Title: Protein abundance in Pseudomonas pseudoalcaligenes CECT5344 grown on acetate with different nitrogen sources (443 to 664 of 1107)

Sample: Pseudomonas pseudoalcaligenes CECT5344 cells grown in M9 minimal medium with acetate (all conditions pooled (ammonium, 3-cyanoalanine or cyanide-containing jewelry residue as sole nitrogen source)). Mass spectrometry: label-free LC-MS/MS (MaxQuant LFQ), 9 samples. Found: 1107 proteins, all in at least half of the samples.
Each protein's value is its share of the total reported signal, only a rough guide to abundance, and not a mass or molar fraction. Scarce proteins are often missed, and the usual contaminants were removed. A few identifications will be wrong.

443. fadA 3-ketoacyl-CoA thiolase [W6R0M8]	0.033%
444. metK S-adenosylmethionine synthase [W6RAS5]	0.033%
445. rpmD 50S ribosomal protein L30 [W6QZF8]	0.033%
446. purC Phosphoribosylaminoimidazole-succinocarboxamide synthase [W6RHE4]	0.033%
447. ndpA Nucleoid-associated protein BN5_1021 [W6QUG3]	0.033%
448. BN5_3927 CBS domain-containing protein [W6RKT4]	0.033%
449. ffh Signal recognition particle protein [W6RCR0]	0.033%
450. algC Phosphomannomutase [W6R3J7]	0.033%
451. nuoC NADH-quinone oxidoreductase subunit C/D [W6R204]	0.033%
452. BN5_3734 Putative 2-nitropropane dioxygenase [W6R0R4]	0.033%
453. rhlE ATP-dependent RNA helicase RhlE [W6QXP5]	0.033%
454. aroC Chorismate synthase [W6QYM1]	0.033%
455. leuA 2-isopropylmalate synthase [W6QZN2]	0.033%
456. argD1 Acetylornithine aminotransferase [W6RDX8]	0.033%
457. BN5_1624 ATPase [W6QTF5]	0.033%
458. nuoB NADH-quinone oxidoreductase subunit B [W6QVD0]	0.033%
459. prfA Peptide chain release factor 1 [W6RJD0]	0.033%
460. potF1 Extracellular solute-binding protein [W6QQB2]	0.033%
461. ppc Phosphoenolpyruvate carboxylase [W6QT92]	0.033%
462. purD Phosphoribosylamine--glycine ligase [W6QQH7]	0.033%
463. lyS1 Saccharopine dehydrogenase [W6QSW2]	0.032%
464. BN5_1014 Glutathione S-transferase like protein [W6QZK7]	0.032%
465. gatA3 Amidase [W6RDW7]	0.032%
466. pheS Phenylalanine--tRNA ligase alpha subunit [W6QVJ7]	0.032%
467. nrdB Ribonucleoside-diphosphate reductase subunit beta [W6R0E8]	0.032%
468. ptsP Phosphoenolpyruvate--protein phosphotransferase [W6R2Y0]	0.031%
469. purH Bifunctional purine biosynthesis protein PurH [W6QYI6]	0.031%
470. BN5_1650 Diguanylate cyclase/phosphodiesterase with PAS/PAC and GAF sensor(S) [W6R1J1]	0.031%
471. ccmH Cytochrome c-type biogenesis protein cycH [W6QW92]	0.031%
472. BN5_3473 LppC family lipoprotein [W6QYU8]	0.031%
473. BN5_2245 Alpha-E domain-containing protein [W6R374]	0.031%
474. BN5_4391 Alkylhydroperoxidase [W6R1I6]	0.031%
475. aat3 Putative aminotransferase [W6R339]	0.031%
476. murC UDP-N-acetylmuramate--L-alanine ligase [W6R167]	0.031%
477. yhil Secretion protein HlyD family protein [W6R8B1]	0.031%
478. BN5_3504 ABC transporter related [W6R6P6]	0.031%
479. BN5_3151 Endopeptidase La [W6QZ00]	0.031%
480. BN5_3027 ABC-type Fe3+ transport system periplasmic component-like protein [W6R5D0]	0.031%
481. nasF1 Nitrate transporter periplasmic component [W6QUU3]	0.031%
482. rdgC Recombination-associated protein RdgC [W6RIJ7]	0.031%
483. hemE Uroporphyrinogen decarboxylase [W6QRB7]	0.03%
484. BN5_2055 Zinc-containing alcohol dehydrogenase superfamily [W6QVW0]	0.03%
485. gcvT3 Glycine cleavage system T protein [W6QZZ7]	0.03%
486. BN5_1391 Peptidoglycan-binding protein CsiV [W6QU34]	0.03%
487. paaG9 Enoyl-CoA hydratase/isomerase family protein [W6QXG9]	0.03%
488. BN5_1183 DJ-1_PfpI domain-containing protein [W6QS76]	0.03%
489. rpoS RNA polymerase sigma factor RpoS [W6R4R5]	0.03%
490. ribB 3,4-dihydroxy-2-butanone 4-phosphate synthase [W6R754]	0.03%
491. ntrB Histidine kinase [W6R2P4]	0.03%
492. ureG Urease accessory protein UreG [W6RBC9]	0.029%
493. glnS Glutamine--tRNA ligase [W6REQ3]	0.029%
494. metR HTH-type transcriptional regulator MetR [W6RHC5]	0.029%
495. BN5_3484 Aldo/keto reductase [W6R6M6]	0.029%
496. suhB Inositol-1-monophosphatase [W6R0Q9]	0.029%
497. pyrB Aspartate carbamoyltransferase [W6QQX2]	0.029%
498. BN5_0290 MlaD domain-containing protein [W6RAN2]	0.029%
499. fabA 3-hydroxydecanoyl-[acyl-carrier-protein] dehydratase [W6RET1]	0.029%
500. yrdC Threonylcarbamoyl-AMP synthase [W6QWW4]	0.029%
501. BN5_0546 Azurin [W6QT43]	0.029%
502. metH Methionine synthase [W6QVU3]	0.029%
503. phoP Alkaline phosphatase synthesis transcriptional regulatory protein sphR [W6RHN0]	0.029%
504. BN5_1653 Probable periplasmic serine endoprotease DegP-like [W6REH4]	0.029%
505. cysB Putative transcriptional regulator CysB [W6RFQ9]	0.029%
506. potG Spermidine/putrescine import ATP-binding protein PotA [W6QXK5]	0.028%
507. BN5_3992 Peptidase M16 domain-containing protein [W6RKX9]	0.028%
508. ppiB Peptidyl-prolyl cis-trans isomerase [W6QWI2]	0.028%
509. prpC Citrate synthase [W6RFP6]	0.028%
510. argB Acetylglutamate kinase [W6RLL1]	0.028%
511. BN5_3339 Nucleoside-specific outer membrane channel protein Tsx [W6RJB1]	0.028%
512. mrp Iron-sulfur cluster carrier protein [W6RI98]	0.028%
513. pilY Putative Tfp pilus assembly protein [W6RJH5]	0.028%
514. leuS Leucine--tRNA ligase [W6R6R3]	0.028%
515. NIT4B Bifunctional nitrilase/nitrile hydratase NIT4B [W6R989]	0.028%
516. gltX Glutamate--tRNA ligase [W6REM1]	0.028%
517. parB Probable chromosome-partitioning protein ParB [W6RM93]	0.028%
518. BN5_1148 Transcriptional regulator, putative [W6QS44]	0.028%
519. BN5_0676 Thymidine phosphorylase [W6QQU0]	0.028%
520. argH Argininosuccinate lyase [W6QS60]	0.028%
521. rpmE 50S ribosomal protein L31 [W6QXZ3]	0.028%
522. argJ Arginine biosynthesis bifunctional protein ArgJ [W6R158]	0.028%
523. pdxH Pyridoxine/pyridoxamine 5-phosphate oxidase [W6RI69]	0.027%
524. lysA Diaminopimelate decarboxylase [W6QQM0]	0.027%
525. dapE Succinyl-diaminopimelate desuccinylase [W6QX19]	0.027%
526. BN5_0962 Cyclic nucleotide-binding protein [W6RCF1]	0.027%
527. BN5_0504 O-phosphoserine phosphohydrolase [W6QT04]	0.027%
528. leuB 3-isopropylmalate dehydrogenase [W6QVQ9]	0.027%
529. BN5_2852 Putative ABC-2 type transport system ATP-binding protein [W6QY58]	0.027%
530. leuC 3-isopropylmalate dehydratase large subunit [W6QWS7]	0.027%
531. ackA1 Acetate kinase [W6QSM4]	0.027%
532. ccoS Cytochrome oxidase maturation protein, cbb3-type, CcoS [W6R3Q1]	0.027%
533. purU1 Formyltetrahydrofolate deformylase [W6R034]	0.027%
534. hupB DNA-binding protein HU [W6QWH2]	0.027%
535. map1 Methionine aminopeptidase [W6QX09]	0.027%
536. clpA ATP-dependent Clp protease ATP-binding subunit clpA [W6QWU0]	0.027%
537. BN5_0506 Molecular chaperone [W6QQ94]	0.026%
538. lon3 Lon protease [W6R5P9]	0.026%
539. BN5_2342 PQQ-containing dehydrogenase [W6R3F0]	0.026%
540. BN5_3991 Mitochondrial-processing peptidase subunit beta [W6R2T0]	0.026%
541. murF UDP-N-acetylmuramoyl-tripeptide--D-alanyl-D-alanine ligase [W6R173]	0.026%
542. hslO 33 kDa chaperonin [W6QPN0]	0.026%
543. mcp11 Laminin subunit gamma-1 [W6R1X7]	0.026%
544. glpD1 Glycerol-3-phosphate dehydrogenase [W6QRZ0]	0.026%
545. BN5_2913 Putative signal transduction protein [W6QZN5]	0.026%
546. tesB Acyl-CoA thioesterase II [W6QR70]	0.026%
547. ppa Inorganic pyrophosphatase [W6R1J6]	0.026%
548. BN5_4294 CRISPR-associated protein, Csy3 family [W6R3S5]	0.026%
549. ppnP Pyrimidine/purine nucleoside phosphorylase [W6RFY0]	0.025%
550. hydA Dihydropyrimidinase [W6RAR6]	0.025%
551. ispB Polyprenyl synthetase [W6QU17]	0.025%
552. leuD 3-isopropylmalate dehydratase small subunit [W6R3I5]	0.025%
553. BN5_3567 Serine-type D-Ala-D-Ala carboxypeptidase [W6RJY6]	0.025%
554. sppA Signal peptide peptidase SppA, 36K type [W6RDT5]	0.025%
555. BN5_4044 D-2-hydroxyglutarate dehydrogenase, mitochondrial [W6R850]	0.025%
556. apt Adenine phosphoribosyltransferase [W6R3Q7]	0.025%
557. bamD Outer membrane protein assembly factor BamD [W6RJG9]	0.025%
558. pyrD Dihydroorotate dehydrogenase (quinone) [W6QSV5]	0.025%
559. spoT Guanosine-3,5-bis(Diphosphate) 3-pyrophosphohydrolase [W6R3K8]	0.025%
560. mpl UDP-N-acetylmuramate--L-alanyl-gamma-D-glutamyl-meso-2,6-diaminoheptandioate ligase [W6RK16]	0.025%
561. fabH 3-oxoacyl-(Acyl-carrier-protein) synthase III, putative [W6QZI6]	0.025%
562. ychF Ribosome-binding ATPase YchF [W6QZP1]	0.025%
563. BN5_0289 ABC_trans_aux domain-containing protein [W6QSD9]	0.025%
564. polA DNA polymerase I [W6QP39]	0.025%
565. lon1 Lon protease [W6QV37]	0.025%
566. fadD2 Acyl-CoA synthetase [W6QY80]	0.024%
567. nuoF NADH-quinone oxidoreductase subunit F [W6REX8]	0.024%
568. glnE Bifunctional glutamine synthetase adenylyltransferase/adenylyl-removing enzyme [W6QQ57]	0.024%
569. BN5_2711 Glyceraldehyde-3-phosphate dehydrogenase [W6QWQ1]	0.024%
570. fabD Malonyl CoA-acyl carrier protein transacylase [W6RDT9]	0.024%
571. parC DNA topoisomerase 4 subunit A [W6QY57]	0.024%
572. amiF Formamidase [W6QY63]	0.024%
573. prpB 2-methylisocitrate lyase [W6QUX4]	0.024%
574. pilB Type 4 fimbrial biogenesis protein PilB [W6QTJ9]	0.024%
575. cysG Siroheme synthase [W6QWV1]	0.024%
576. deaD ATP-dependent RNA helicase DeaD [W6R2H7]	0.024%
577. BN5_0654 NADH dehydrogenase [W6QTJ2]	0.024%
578. BN5_4334 Import inner membrane translocase, subunit Tim44 [W6R3W8]	0.024%
579. BN5_0686 EF-hand domain-containing protein [W6QQU8]	0.024%
580. hisZ ATP phosphoribosyltransferase regulatory subunit [W6QQB0]	0.024%
581. BN5_0722 Two component transcriptional regulator, Fis family [W6QYX0]	0.024%
582. hisC Histidinol-phosphate aminotransferase [W6R008]	0.023%
583. nirB Assimilatory nitrite reductase (Subunit) [W6RFM9]	0.023%
584. trpD Anthranilate phosphoribosyltransferase [W6R0S2]	0.023%
585. BN5_4018 Probable global transcription activator SNF2L1 [W6R0D2]	0.023%
586. BN5_0088 GCN5-related N-acetyltransferase [W6RA13]	0.023%
587. secD Protein translocase subunit SecD [W6R644]	0.023%
588. BN5_3198 Cyanuric acid amidohydrolase [W6RJ11]	0.023%
589. BN5_2346 ABC transporter, solute binding prtotein [W6QVL9]	0.023%
590. BN5_0237 Membrane-fusion protein [W6QXI2]	0.023%
591. BN5_3523 Lytic murein transglycosylase [W6QYZ1]	0.023%
592. BN5_2734 Ycf48-like protein [W6QXV5]	0.023%
593. hisF Imidazole glycerol phosphate synthase subunit HisF [W6R1J8]	0.023%
594. rnr Ribonuclease R [W6QQB6]	0.023%
595. selD Selenide, water dikinase [W6QU13]	0.023%
596. hemH Ferrochelatase [W6R697]	0.023%
597. tolQ Tol-Pal system protein TolQ [W6RIM5]	0.023%
598. srfB Putative virulence effector protein [W6R8V0]	0.023%
599. BN5_2355 Beta-propeller repeat protein [W6RGB7]	0.023%
600. tpiA Triosephosphate isomerase [W6QU89]	0.023%
601. amn AMP nucleosidase [W6QTU9]	0.023%
602. proC Pyrroline-5-carboxylate reductase [W6R7Y2]	0.023%
603. proV Glycine betaine/L-proline transport ATP-binding protein [W6QXU3]	0.023%
604. frr Ribosome-recycling factor [W6R4U4]	0.023%
605. ccoP3 Cbb3-type cytochrome c oxidase subunit [W6QWY4]	0.022%
606. pilT3 Chaperone protein clpB [W6RKW1]	0.022%
607. gcvT1 Aminomethyltransferase [W6RAK3]	0.022%
608. pyrF Orotidine 5-phosphate decarboxylase [W6QYA3]	0.022%
609. pepP Aminopeptidase [W6RAK0]	0.022%
610. trpA Tryptophan synthase alpha chain [W6QQ93]	0.022%
611. BN5_1154 AAA domain-containing protein [W6R036]	0.022%
612. cysM1 Cysteine synthase [W6QT91]	0.022%
613. dksA1 RNA polymerase-binding transcription factor DksA [W6QUA9]	0.022%
614. BN5_3315 Beta-lactamase domain-containing protein [W6QYG6]	0.022%
615. BN5_2924 FAD dependent oxidoreductase [W6RI57]	0.022%
616. BN5_3366 TPR repeat-containing protein [W6R6B4]	0.022%
617. gst1 Putative glutathione transferase [W6QPV9]	0.022%
618. pyrC1 Dihydroorotase [W6QXN0]	0.022%
619. tdcF5 UPF0076 protein PH0854 [W6RLM0]	0.022%
620. BN5_0818 Zinc-type alcohol dehydrogenase-like protein [W6QSE6]	0.022%
621. BN5_3761 Extracellular solute-binding protein [W6RKJ4]	0.022%
622. BN5_0805 Aminotransferase, class V [W6RC24]	0.022%
623. BN5_2025 Oxidoreductase probably involved in sulfite reduction [W6QVT3]	0.022%
624. rnt Ribonuclease T [W6QYI7]	0.022%
625. GldG ABC-type uncharacterized transport system involved in gliding motility auxiliary component-like protein [W6QX24]	0.021%
626. def Peptide deformylase [W6QRM0]	0.021%
627. BN5_0335 Cytochrome c [W6RAS2]	0.021%
628. BN5_1041 Mechanosensitive ion channel family protein [W6QUI0]	0.021%
629. rfaE Bifunctional protein HldE [W6QSY1]	0.021%
630. waaF ADP-heptose-LPS heptosyltransferase II [W6QRE7]	0.021%
631. folD Bifunctional protein FolD [W6REN0]	0.021%
632. purK N5-carboxyaminoimidazole ribonucleotide synthase [W6QP07]	0.021%
633. BN5_0842 Beta-alanine-pyruvate transaminase [W6QZ51]	0.021%
634. glpK Glycerol kinase [W6QUP8]	0.021%
635. ribE Riboflavin synthase, alpha subunit [W6R0F5]	0.021%
636. acnC Aconitate hydratase [W6QXI3]	0.021%
637. BN5_1635 AIR synthase related protein domain protein [H9N5E5]	0.021%
638. ycgM Uncharacterized protein PH0643 [W6R0G1]	0.021%
639. glmS Glutamine--fructose-6-phosphate aminotransferase [isomerizing] [W6R9G0]	0.021%
640. queF NADPH-dependent 7-cyano-7-deazaguanine reductase [W6QX49]	0.021%
641. proX3 Substrate-binding region of ABC-type glycine betaine transport system [W6QSM0]	0.021%
642. hisS Histidine--tRNA ligase [W6QZE3]	0.021%
643. fhuA TonB-dependent siderophore receptor [W6QTM2]	0.021%
644. bsaA Glutathione peroxidase [W6R3Z0]	0.021%
645. srfC Putative virulence factor [W6R176]	0.021%
646. rhdA Sulfurtransferase [W6QRJ1]	0.021%
647. pdxJ Pyridoxine 5-phosphate synthase [W6R4Z9]	0.021%
648. pgi Glucose-6-phosphate isomerase [W6RCC8]	0.02%
649. gdhA Glutamate dehydrogenase [W6RE84]	0.02%
650. mnmA tRNA-specific 2-thiouridylase MnmA [W6QVD7]	0.02%
651. BN5_3557 SMC domain-containing protein [W6RJX5]	0.02%
652. BN5_2912 Unclassified [W6QYB7]	0.02%
653. BN5_4261 Sulfatase-modifying factor 1 [W6R172]	0.02%
654. hemY HemY domain-containing protein [W6RAG8]	0.02%
655. hepA RNA polymerase-associated protein RapA [W6QX65]	0.02%
656. fabZ 3-hydroxyacyl-[acyl-carrier-protein] dehydratase FabZ [W6QZE9]	0.02%
657. BN5_2229 Aminotransferase [W6QVA5]	0.02%
658. cspA3 Cold shock protein (Beta-ribbon, CspA family) [W6QZU8]	0.02%
659. alsT Amino-acid carrier protein [W6QXP0]	0.02%
660. BN5_3509 Lipopolysaccharide export system ATP-binding protein LptB [W6R6Q1]	0.02%
661. BN5_0783 Alcohol dehydrogenase [W6QSB1]	0.02%
662. ddl D-alanine--D-alanine ligase [W6QZX8]	0.02%
663. putA Bifunctional protein PutA [W6RJA4]	0.02%
664. BN5_3493 GTP cyclohydrolase 1 type 2 homolog [W6QYW7]	0.02%